TGGT1_246130 Serpin (Serine proteinase inhibitor) superfamily protein in Toxoplasma gondii

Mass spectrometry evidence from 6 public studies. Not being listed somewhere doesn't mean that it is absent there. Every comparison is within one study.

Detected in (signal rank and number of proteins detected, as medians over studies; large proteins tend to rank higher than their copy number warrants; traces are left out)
* cultured cells — rank 290 of 2600 (1 study)
* tachyzoites — rank 380 of 4400 (3 studies, 310 to 470)

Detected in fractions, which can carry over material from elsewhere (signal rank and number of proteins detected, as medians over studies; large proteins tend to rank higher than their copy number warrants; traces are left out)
* tachyzoites, vesicle-depleted supernatant — rank 44 of 510 (1 study)
* tachyzoites, secreted proteins — rank 61 of 610 (1 study)

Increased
* Toxoplasma gondii infection vs uninfected, in cultured human cells: quantified only in infected (n=6)